## PE 44:4

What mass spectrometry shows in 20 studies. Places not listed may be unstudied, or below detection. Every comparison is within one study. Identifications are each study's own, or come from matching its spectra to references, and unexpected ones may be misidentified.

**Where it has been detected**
- sciatic nerve (Mus musculus) | 3 studies
- Huh-7 Lok cells (Homo sapiens) | 2 studies
- kidney (Mus musculus) | 2 studies
- blood plasma (Mus musculus) | 2 studies
- liver (Mus musculus) | 2 studies
- Huh7 cells (Homo sapiens) | 1 study
- GSC 8-11 cells (Homo sapiens) | 1 study
- skeletal muscle (Homo sapiens) | 1 study
- muscle (Homo sapiens) | 1 study
- prostate (Homo sapiens) | 1 study
- 22Rv1 cells (Homo sapiens) | 1 study
- HEK293T cells (Homo sapiens) | 1 study
- ear skin (Mus musculus) | 1 study
- retina (Mus musculus) | 1 study
- dorsal root ganglion (Mus musculus) | 1 study
- epididymal adipose tissue (Mus musculus) | 1 study
- cerebral cortex (Mus musculus) | 1 study
- skeletal muscle (Mus musculus) | 1 study
- brain (Mus musculus) | 1 study
- spinal cord (Mus musculus) | 1 study
- distal colon (Rattus norvegicus) | 1 study
- colon (Rattus norvegicus) | 1 study
- intestinal neoplasm (Rattus norvegicus) | 1 study
- blood serum (Rattus norvegicus) | 1 study

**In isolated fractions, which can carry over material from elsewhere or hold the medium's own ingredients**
- skeletal muscle, mitochondria (Mus musculus) | 1 study

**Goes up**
- high-fat diet vs control diet, at 16 weeks [blood plasma of male C57BL/6 mice]: 3.1x (n=10)

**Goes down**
- Fads2 knockout vs wild type [ear skin of 8-10 week old male C57BL/6J mice]: 3.6x (n=3)
- aged (112 weeks) vs young (8 weeks) [femoral muscle of male C57BL/6J mice]: 1.7x (n=5)